# YCT1 – High affinity cysteine transporter in Saccharomyces cerevisiae

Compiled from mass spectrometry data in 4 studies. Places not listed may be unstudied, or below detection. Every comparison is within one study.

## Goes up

nitrogen limitation (C/N 30) vs carbon limitation [Saccharomyces cerevisiae chemostat cultures at dilution rate 0.2 per hour]: 2.2-fold (n=2)
nitrogen limitation (C/N 50) vs carbon limitation [Saccharomyces cerevisiae chemostat cultures at dilution rate 0.2 per hour]: 2.5-fold (n=2)
nitrogen limitation (C/N 115) vs carbon limitation [Saccharomyces cerevisiae chemostat cultures at dilution rate 0.2 per hour]: 2.5-fold (n=2)

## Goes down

atg13 pho81 double deletion vs wild type, both under nitrogen starvation [Saccharomyces cerevisiae W303-derived yeast cells]: quantified only in WT N-starved (n=3)

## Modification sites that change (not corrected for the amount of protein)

S12 phosphorylation (Q12235): nitrogen starvation vs exponential growth, wild type [Saccharomyces cerevisiae wild-type cells grown in synthetic dextrose complete medium]: 5-fold higher (n=6)
S12 and/or S15 phosphorylation (Q12235): rapamycin for 1 h vs untreated, in npr1 deletion cells [Saccharomyces cerevisiae cells grown in synthetic dextrose complete medium]: 1.5-fold lower (n=3)
S15 phosphorylation (Q12235): nitrogen starvation vs exponential growth, wild type [Saccharomyces cerevisiae wild-type cells grown in synthetic dextrose complete medium]: 4.6-fold higher (n=6)
S500 phosphorylation (Q12235): nitrogen starvation vs exponential growth, wild type [Saccharomyces cerevisiae wild-type cells grown in synthetic dextrose complete medium]: 4-fold higher (n=6)
S501 phosphorylation (Q12235): nitrogen starvation vs exponential growth, wild type [Saccharomyces cerevisiae wild-type cells grown in synthetic dextrose complete medium]: 3.3-fold higher (n=6)